Body metabolites of adult Drosophila melanogaster on a coconut-oil high-fat diet versus a plain cornmeal diet

Adult fruit flies were fed either a standard cornmeal diet or the same diet supplemented with 15% coconut oil, a fat rich in saturated fatty acids, chiefly the medium-chain lauric acid along with myristic acid. Flies were collected at four times across the day-night cycle, their heads removed, and the bodies profiled by untargeted GC-TOF mass spectrometry. The comparison pools all collection times within each diet.

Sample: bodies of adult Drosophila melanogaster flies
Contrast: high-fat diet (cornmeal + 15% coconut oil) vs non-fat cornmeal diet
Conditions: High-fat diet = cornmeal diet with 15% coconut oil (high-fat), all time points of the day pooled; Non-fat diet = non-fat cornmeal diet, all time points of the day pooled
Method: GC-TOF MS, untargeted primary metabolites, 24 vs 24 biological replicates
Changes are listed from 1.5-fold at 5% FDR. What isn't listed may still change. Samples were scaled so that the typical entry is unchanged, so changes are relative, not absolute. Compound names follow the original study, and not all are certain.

Of 163 compounds tested, 5 were higher and 3 lower in “High-fat diet” than in “Non-fat diet”.

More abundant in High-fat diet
Inulotriose: 5.6-fold, 23/24 agree; Melezitose: 4.4-fold, 22/24 agree; MG 14:0: 4.1-fold, 24/24 agree; Maltitol: 3.9-fold, 24/24 agree; Fructose: 2.8-fold, 24/24 agree.

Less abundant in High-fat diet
Fructose 6-phosphate: 3.8-fold, 23/24 agree; Hexose 6-phosphate: 3.2-fold, 23/24 agree; Lactic acid: 2.3-fold, 24/24 agree.

The rises are mostly in oligosaccharides and sugar alcohols such as inulotriose, melezitose and maltitol, along with monomyristin (MG 14:0), while the sugar phosphates fructose 6-phosphate and hexose 6-phosphate and lactic acid fall. Because bodies contain the gut and its contents, some of the sugar differences may reflect what was in the food rather than changes in fly tissue.